**ptxD (Pertussis toxin subunit 4), Bordetella pertussis**

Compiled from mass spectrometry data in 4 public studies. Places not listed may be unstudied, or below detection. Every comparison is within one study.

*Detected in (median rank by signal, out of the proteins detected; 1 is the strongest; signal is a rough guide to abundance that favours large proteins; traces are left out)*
* cultured cells [#390 of 1500 (4 studies, 220 to 610)]

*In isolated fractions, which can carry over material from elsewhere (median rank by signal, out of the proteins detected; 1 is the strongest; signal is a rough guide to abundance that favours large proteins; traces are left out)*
* cultured cells, culture medium [#4 of 710 (1 study)]

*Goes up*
* hfq deletion vs wild type, both in iron-replete medium [Bordetella pertussis Tohama I cultured in Steiner-Scholte medium]: 2.1-fold (n=4)
* hfq deletion vs wild type, both in iron-depleted medium [Bordetella pertussis Tohama I cultured in Steiner-Scholte medium]: 2.4-fold (n=4)
* iron-depleted vs iron-replete medium, hfq mutant [Bordetella pertussis Tohama I cultured in Steiner-Scholte medium]: 1.9-fold (n=4)

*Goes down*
* JN1 rplN 5'-UTR mutant vs wild type [TCA-precipitated culture supernatant of Bordetella pertussis Tohama I grown in Stainer-Scholte medium]: 500-fold (n=3)
* 50 mM MgSO4 modulating conditions vs non-modulating conditions, in wild type [Bordetella pertussis Tohama I cells grown in Stainer-Scholte medium]: 5.8-fold (n=5)